**Mus musculus Syndecan-4 (Sdc4)**

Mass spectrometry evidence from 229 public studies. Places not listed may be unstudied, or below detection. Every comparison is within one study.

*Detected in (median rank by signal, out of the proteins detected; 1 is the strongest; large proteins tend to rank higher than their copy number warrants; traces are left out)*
* pancreatic cancer organoids | #510 of 5100 (1 study)
* glomeruli | #940 of 9700 (1 study)
* urine | #350 of 640 (1 study)
* abscess interface (Mus musculus with Staphylococcus aureus) | #710 of 2200 (1 study)
* KP-1 cells | #940 of 3600 (1 study)
* glomerulus | #1100 of 5000 (4 studies, 730 to 1900)
* nucleus pulposus | #1000 of 4300 (1 study)
* tear fluid | #580 of 1300 (2 studies, 520 to 640)
* tenocytes | #1400 of 6200 (1 study)
* blastocyst | #1200 of 4400 (3 studies, 680 to 2700)
* muscle stem cells | #1500 of 6900 (1 study)
* KPK cells | #1200 of 3700 (1 study)
* γδT17 cells | #1600 of 6100 (1 study)
* hippocampal slice culture | #880 of 1800 (1 study)
* cerebrospinal fluid | #930 of 1900 (4 studies, 680 to 1100)
* renal proximal tubule cells | #970 of 2000 (1 study)
* kidney cortex | #940 of 1800 (1 study)
* hepatocytes | #1900 of 6600 (3 studies, 1100 to 2900)
* cultured microglia | #2000 of 7000 (1 study)
* kidney abscess (Mus musculus with Staphylococcus aureus) | #1100 of 2100 (1 study)
* colon epithelium (Mus musculus with Citrobacter rodentium) | #2000 of 6300 (1 study)
* peripheral nerve | #1500 of 2900 (1 study)
* podocytes | #2100 of 5500 (2 studies, 1800 to 2300)
* pancreas | #2400 of 7400 (2 studies, 2400 to 2500)
* morula | #1600 of 3300 (1 study)
* kidney | #2200 of 6000 (15 studies, middle half 2000 to 3000)
* primary hepatocytes | #2100 of 4900 (2 studies, 1100 to 3100)
* lung fibroblasts | #2500 of 7100 (1 study)
* spermatogonia | #2100 of 4600 (1 study)
* submandibular gland | #1900 of 3900 (1 study)
* GT1-7 cells | #1900 of 3700 (1 study)
* ML-1 cells | #2700 of 7000 (1 study)
* hepatoma cells | #3000 of 8600 (1 study)
* colon | #3100 of 8200 (4 studies, 2700 to 4900)
* paw skin | #2800 of 6900 (2 studies, 2300 to 3400)
* embryonic fibroblasts | #2800 of 6700 (13 studies, middle half 2600 to 3300)
* granulosa cells | #1900 of 3200 (1 study)
* saliva | #1800 of 2700 (1 study)
* intestinal organoids | #1800 of 2700 (1 study)
* intestine | #3100 of 7600 (3 studies, 3000 to 4100)
* MEF cells | #2600 of 5100 (1 study)
* sublingual gland | #2300 of 3900 (1 study)
* astrocytes | #3000 of 6800 (2 studies, 1900 to 4200)
* brain | #3100 of 6800 (16 studies, middle half 2700 to 4100)
* small intestine epithelium | #2600 of 4900 (1 study)
* J774A.1 cells | #2900 of 5900 (1 study)
* BMA3.1A7 cells | #2800 of 5500 (1 study)
* CLU177 cells | #2500 of 4100 (1 study)
* hippocampal neurons | #3300 of 7300 (2 studies, 1700 to 4900)
* hippocampus | #3000 of 5900 (12 studies, middle half 2600 to 3400)
* kidney glomerulus | #3700 of 8800 (1 study)
* intestinal epithelial cells | #3400 of 7300 (1 study)
* RAW264.7 cells | #2400 of 3700 (2 studies, 560 to 4200)
* liver | #3100 of 5800 (34 studies, middle half 2400 to 3800)
* circle of Willis | #2600 of 4000 (1 study)
* prefrontal cortex | #3000 of 5100 (3 studies, 2900 to 3700)
* spleen | #3800 of 8100 (3 studies, 3700 to 4200)
* embryonic stem cells | #3200 of 5600 (5 studies, 2800 to 4600)
* striatum | #3800 of 7800 (3 studies, 3500 to 4400)
* pancreatic cancer cells | #3600 of 7100 (1 study)
* cortico-hippocampal neurons | #2700 of 3800 (1 study)
* cerebellum | #3600 of 7000 (2 studies, 3500 to 3700)
* large intestine | #3800 of 7300 (1 study)
* small intestine | #3200 of 5200 (1 study)
* hypothalamus | #3800 of 7100 (2 studies, 3400 to 4200)
* pancreatic islets | #4200 of 8500 (2 studies, 4100 to 4200)
* NIH-3T3 cells | #3700 of 6800 (3 studies, 3300 to 4200)
* Th2 cells | #3900 of 7200 (1 study)
* testis | #4500 of 9500 (2 studies, 4100 to 4800)
* cerebral cortex | #3800 of 6800 (5 studies, 3300 to 4700)
* skin fibroblasts | #3400 of 5400 (1 study)
* liver sinusoidal endothelial cells | #3700 of 6500 (1 study)
* fibroblasts | #4200 of 7900 (1 study)
* ovary | #4100 of 7900 (1 study)
* hematopoietic progenitor cells | #3800 of 6600 (1 study)
* lung | #3900 of 7000 (9 studies, middle half 3400 to 4700)
* iKras PDAC cells | #3400 of 5100 (1 study)
* colon epithelial cells | #4100 of 7300 (2 studies, 3300 to 5000)
* bone marrow-derived macrophages | #3700 of 5800 (2 studies, 3200 to 4200)
* sciatic nerve | #4100 of 7000 (3 studies, 1400 to 4700)
* brown adipose tissue | #4300 of 7000 (2 studies, 3900 to 4600)
* thalamus | #5000 of 8800 (1 study)
* activated B cells | #4700 of 7800 (2 studies, 3600 to 5900)
* retina | #4900 of 7700 (1 study)
* Hepa 1-6 cells | #4900 of 7800 (1 study)
* dorsal root ganglion | #5800 of 8800 (2 studies, 5400 to 6200)

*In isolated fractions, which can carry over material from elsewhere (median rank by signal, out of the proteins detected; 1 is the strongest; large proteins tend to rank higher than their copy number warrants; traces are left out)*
* keratinocytes, culture medium | #25 of 330 (1 study)
* 8661 pancreatic cancer cells, culture medium | #120 of 2600 (1 study)
* MC38 cells, culture medium | #140 of 1800 (1 study)
* C2C12 myotubes, culture medium | #130 of 1200 (1 study)
* 3T3-J2 fibroblasts, culture medium | #170 of 1100 (1 study)
* brain, RNA-bound proteins (XRNAX) | #140 of 670 (1 study)
* astrocytes, culture medium | #340 of 3400 (1 study)
* B16-F1R2 cells, extracellular vesicles | #240 of 1500 (1 study)
* K7M2 cells, extracellular vesicles | #190 of 700 (1 study)
* B16-F10 cells, extracellular vesicles | #330 of 1500 (1 study)
* SCLC cells, extracellular vesicles | #430 of 2300 (1 study)
* E0771 LM2 cells, plasma membrane | #610 of 3300 (1 study)
* B16-F1 cells, extracellular vesicles | #420 of 1500 (1 study)
* pancreatic cancer cells, culture medium | #630 of 2800 (1 study)
* 9091 pancreatic cancer cells, culture medium | #660 of 2700 (1 study)
* kidney, nuclear extract | #1200 of 7200 (1 study)
* hippocampus, synaptosomes | #870 of 3000 (1 study)
* gonadal white adipocytes, culture medium | #1400 of 6900 (1 study)

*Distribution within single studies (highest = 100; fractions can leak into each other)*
* kidney 100, liver 59, brain 41
* cultured microglia 100
* kidney 100, brain 54, liver 44
* kidney 100, small intestine 35, large intestine 33, brain 24, down to gonadal adipose tissue 13
* paw skin 100, sciatic nerve 33, dorsal spinal cord 24, dorsal root ganglion 24
* fractions of 4T1 cells: small extracellular vesicles 100, 2800 g pellet 18, motile vesicles 17, blebbisomes 15, down to large extracellular vesicles 13

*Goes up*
* low-quality vs standard-quality feeder layer, medium at 6 h — conditioned medium of lethally irradiated mouse 3T3-J2 fibroblast feeder cells — 4x (n=3)
* low-quality vs standard-quality feeder layer, medium at 16 h — conditioned medium of lethally irradiated mouse 3T3-J2 fibroblast feeder cells — 5.5x (n=3)
* LPS + IL-4 stimulation vs naive — primary B cells from mouse lymph nodes, activated in culture — 39x (n=3)
* activated vs naive — primary B cells from mouse lymph nodes — 3.9x (n=3)
* LPS and IL-4 (24 h) vs naive — CD19+ B cells sorted from lymph nodes of adult C57BL/6 mice — 21x (n=3)
* TLR9 ligand added vs none, in wild-type B cells stimulated with anti-IgM and anti-CD40 — splenic CD23+ B cells from mice, purified and stimulated in vitro — 3.6x (n=4)
* TLR9 ligand added vs none, in Rock1 knockout B cells stimulated with anti-IgM and anti-CD40 — splenic CD23+ B cells from mice, purified and stimulated in vitro — 4.8x (n=4)
* anti-CD40 (40 h) vs naive — B cells purified from lymph nodes of adult C57BL/6 mice — 16x (n=3)
* anti-CD40 + IL-4 (40 h) vs naive — B cells purified from lymph nodes of adult C57BL/6 mice — 18x (n=3)
* anti-IgM (40 h) vs naive — B cells purified from lymph nodes of adult C57BL/6 mice — 4.2x (n=3)
* anti-IgM + anti-CD40 (40 h) vs naive — B cells purified from lymph nodes of adult C57BL/6 mice — 6.8x (n=3); this study has 2 more such comparisons
* blastocyst vs full-grown oocyte — blastocysts from C57BL/6J female x PWK/PhJ male mice, cultured in vitro from 8-cell embryos vs full-grown oocytes of C57BL/6J female mice — quantified only in Blastocyst (n=2)
* methyl beta-cyclodextrin (6 h) vs vehicle — membrane fraction of bone marrow cells from INR leukemic mice cultured ex vivo — 1.7x (n=3)
* ZNG1 mutant vs wild type, both with Beng50 — cultured mouse cells with mutant ZNG1 vs cultured mouse cells with wild-type ZNG1 — 3x (n=4)
* CYLD-deficient vs wild-type, day 3 of reprogramming — mouse embryonic fibroblasts and early iPSC colonies during reprogramming with Yamanaka factors — quantified only in KO day 3 (n=3)
* LB100 vs control shRNA without drug, both after 3 h telomere uncapping at 37 °C — TRF2ts Trf2-/-;p53-/- mouse embryonic fibroblasts — 1.7x (n=3)
* Dmxl1 and Dmxl2 double knockout vs control sgRNA — conditioned Opti-MEM medium (secretome) of doxycycline-induced Cas9 mouse embryonic fibroblasts — 3.4x (n=5)
* 2i + LIF medium vs serum + LIF medium — chromatin purified by SPACE from 46C mouse embryonic stem cells — 5.2x (n=2)
* 50 nM rapamycin (40 h) vs DMSO in control cells — mouse EPP2 pancreatic cancer cells with doxycycline-induced Cas9 — 1.6x (n=5)
* 48 h vs 0 h — mouse embryonic stem cell-derived gastruloids — quantified only in 48 h (n=3)
* 72 h vs 0 h — mouse embryonic stem cell-derived gastruloids — quantified only in 72 h (n=3)
* 6-AN/Cys@ZIF-8 (24 h) vs untreated — mouse Hepa1-6 hepatoma cells — 2.5x (n=4)
* pilocarpine-induced status epilepticus vs mock treatment, both 24 h after, diazepam given to both — hippocampus of adult male C57BL/6N mice — 1.8x (n=4)
* interleukin-4 (24 h) vs untreated, in wild type cells — immortalized adult-derived mouse microglial (IMG) cells — 3.2x (n=3)
* interleukin-4 (24 h) vs untreated, in Kdm5b knockout cells — immortalized adult-derived mouse microglial (IMG) cells — 2.5x (n=3)
* LPS (6 h) vs untreated — immortalized mouse macrophages (wild type) — quantified only in WT LPS 6 h (n=3)
* LPS (6 h) vs untreated, in MARCKS knockout cells — immortalized mouse macrophages with CRISPR MARCKS knockout — 6.4x (n=3)
* SEKI melanoma xenograft cachexia vs tumour-free controls, females — liver of BALB/c nude mice — 1.3x (n=2)
* SEKI melanoma xenograft cachexia vs tumour-free controls, males — liver of BALB/c nude mice — 1.3x (n=2)
* hepatocyte Tsc1 knockout vs wild type — livers of adult female mice after 24 h fasting — 1.3x (n=4)
* hepatocyte Tsc1 knockout with RagA GTP vs wild type — livers of adult female mice after 24 h fasting — 1.3x (n=4)
* cold (5 °C) vs thermoneutral (30 °C), 3 weeks — liver of male C57BL/6J mice — 1.8x (n=8)
* p62 T352A knock-in vs p62 wild type, both with hepatocyte Atg7 knockout — cytoplasmic fraction of livers from 3-month-old C57BL/6 mice — 3.5x
* C26 tumour-bearing cachexia vs PBS control, both vehicle-treated — liver of adult male CD2F1 mice — 1.6x (n=4)
* osmotic stress (sucrose 450 mosm/L, 24 h) vs control medium, both mock transfected — mouse embryonic fibroblast (MEF) cells — 2.8x (n=5)
* osmotic stress (sucrose 450 mosm/L, 24 h) vs control medium, both Bpgm knockdown — mouse embryonic fibroblast (MEF) cells — 4.1x (n=5)
* 14-week-old vs 4-week-old females — paw skin (dermis and epidermis) of C57BL/6J mice — 1.7x (n=4)
* DMXAA (4 h) vs DMSO — serum-free conditioned medium of mouse RAW264.7 macrophage cells — 20x (n=3)
* IFN-γ and LPS (24 h) vs untreated — mouse RAW264.7 macrophage cell line — 4.1x (n=3, technical repeats)
* Mycobacterium abscessus infection vs uninfected — microvesicles isolated from culture medium of mouse RAW 264.7 macrophages — 3x (n=3)
* Pkp2 conditional knockout vs control — right ventricle of mice — 1.5x (n=5)
* glutamatergic neuron-specific Fbxo7 knockout vs wild type — synaptic membrane fraction from striatum of mice — 1.5x (n=3)
* female vs male, in young mice — tear fluid of C57BL/6 mice — 2.7x (n=9)
* female vs male, in aged mice — tear fluid of C57BL/6 mice — 4.4x (n=9)
* pathogenic Th2 (TSLP + anti-GITR) vs classical Th2 polarisation, in HDAC1 knockout cells — in vitro polarised CD4+ T cells from spleen and lymph nodes of mice — 1.9x (n=4)
* IL-1β and IL-23 (psoriatic) vs IL-7 alone (homeostatic) — in vitro-expanded IL-17-producing γδ T cells from mouse lymph nodes — 1.6x (n=12)

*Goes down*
* trametinib plus nintedanib (3 days) vs untreated — secreted proteins in concentrated culture supernatant of mouse 9091 pancreatic cancer cells — 20x (n=3)
* trametinib plus nintedanib (7 days) vs untreated — secreted proteins in concentrated culture supernatant of mouse 9091 pancreatic cancer cells — 7.2x (n=3)
* Eif4a1 knockout vs wild type — splenic B cells from Cd23-cre mice activated for 24 h on CD40L-expressing feeder cells with IL-4 — 1.7x (n=3)
* oxaliplatin (50 uM, 48 h) vs vehicle — cultured dorsal root ganglion explants of adult wild-type mice — 2x (n=4)
* oxaliplatin (25 uM, 48 h) vs vehicle — cultured dorsal root ganglion explants of adult wild-type mice — 1.8x (n=4)
* 200 nM halofuginone (5 h) vs untreated, in eIF2α S/S cells — mouse embryonic fibroblasts with wild-type eIF2α (S/S) — 2.2x (n=2)
* 200 nM halofuginone (5 h) vs untreated, in eIF2α A/A cells — mouse embryonic fibroblasts with non-phosphorylatable eIF2α (S51A, A/A) — 2.8x (n=2)
* medium from Atg7 knockout adipocytes vs medium from wild type adipocytes, both on high-fat diet — medium conditioned for 24 h by gonadal white adipose tissue adipocytes from high-fat-diet-fed mice — 3.6x (n=4)
* Pam3CSK4 priming then transfected Kdo2-lipid A vs untreated — immortalized bone-marrow-derived macrophages from mice — quantified only in Untreated (n=3)
* Pam3CSK4 priming then transfected lipid IVa vs untreated — immortalized bone-marrow-derived macrophages from mice — quantified only in Untreated (n=3)
* unilateral ureteral obstruction vs sham operation — kidney of adult mice — quantified only in Sham (n=5)
* ethanol vs untreated, in wild-type cells — mouse kidney medullary (KM) cells — quantified only in WT untreated (n=3)
* ethanol vs untreated, in Bbs4 knockout cells — mouse kidney medullary (KM) cells — quantified only in Bbs4 KO untreated (n=3)
* CCl4 vs olive oil control — liver of male C57BL/6 mice — 1.5x (n=3)
* hepatocyte-specific Atg7 knockout vs control — cytoplasmic fraction of livers from 3-month-old C57BL/6 mice — 4.8x
* hepatocyte Atg7 knockout with p62 S351A vs control — cytoplasmic fraction of livers from 3-month-old C57BL/6 mice — 3.9x
* old (24 months) vs young (3 months) — whole lung of C57BL/6 mice — quantified only in young (n=4)
* 450 mOsm/l medium vs 350 mOsm/l control, both at 37 °C — quiescent primary lung fibroblasts from mice, grown to confluence in culture — 1.5x (n=2)
* Sdc4 knockout vs wild type, at normal loading — nucleus pulposus tissue from caudal intervertebral discs of mice — quantified only in WT normal loading (n=4)
* Sdc4 knockout vs wild type, at increased flexion loading — nucleus pulposus tissue from caudal intervertebral discs of mice — quantified only in WT high flexion (n=3)
* BB94 vs DMSO — conditioned medium of cultured pancreatic cancer cells derived from KPCP mouse tumors — 7.8x (n=3)
* ERK inhibitor (24 h) vs DMSO — primary myoblasts isolated from mouse gastrocnemius muscle and expanded in culture — quantified only in DMSO control (n=3)
* retinoic acid (36 h) vs untreated — in vitro cultured undifferentiated spermatogonia from mouse testis — 1.7x (n=3)

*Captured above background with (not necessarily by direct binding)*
* HA-IKZF1 wild-type pull-down vs control cells pull-down — anti-HA pull-downs from mouse B3 pre-B cells — quantified only in IKZF1 wild type (n=3)
* LysoTag (L+) lysosome IP vs control (L-) IP — lysosome immunoprecipitates from liver of adult mice — 39x (n=3)
* BMAL1 pull-down vs IgG control, with benzonase — benzonase-treated chromatin immunoprecipitates from formaldehyde-crosslinked liver of C57BL/6N mice — quantified only in BMAL1 (n=4)
* anti-α1 IP vs anti-Gria2/3 control IP — immunoprecipitates from mouse olfactory bulb extract — 2.5x (n=4)

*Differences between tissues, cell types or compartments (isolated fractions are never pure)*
* MoVes vs small EVs — extracellular vesicles from mouse 4T1 breast cancer cells — 5.2x lower (n=3)
* kidney vs brain — Mus musculus — 2.4x higher (n=2)
* kidney vs brain — Mus musculus — 1.8x higher (n=2)
* kidney vs liver, ZT4 — Mus musculus nuclear extract — 13x higher (n=3)
* kidney vs liver, ZT7 — Mus musculus nuclear extract — 4.7x higher (n=3)
* liver vs brain — Mus musculus — 1.5x higher (n=2)
* podocytes vs endothelial cells — Mus musculus — quantified only in podocyte (n=5)

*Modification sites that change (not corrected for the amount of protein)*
* Y197 phosphorylation (O35988): full-length Fgfr2 overexpression vs GFP — mouse NMuMG mammary epithelial cells stably expressing the indicated construct — quantified only in Fgfr2-FL (n=4)
* Y197 phosphorylation (O35988): Fgfr2 lacking exon 18 overexpression vs GFP — mouse NMuMG mammary epithelial cells stably expressing the indicated construct — quantified only in Fgfr2-dE18 (n=4)
* Y197 phosphorylation (O35988): Fgfr2 lacking exon 18 vs full-length Fgfr2 — mouse NMuMG mammary epithelial cells stably expressing the indicated construct — 1.9x higher (n=4)
* Y197 phosphorylation (O35988): Fgfr2 lacking exon 18 fused to Bicc1 vs full-length Fgfr2 fused to Bicc1 — mouse NMuMG mammary epithelial cells stably expressing the indicated construct — 2.4x higher (n=3)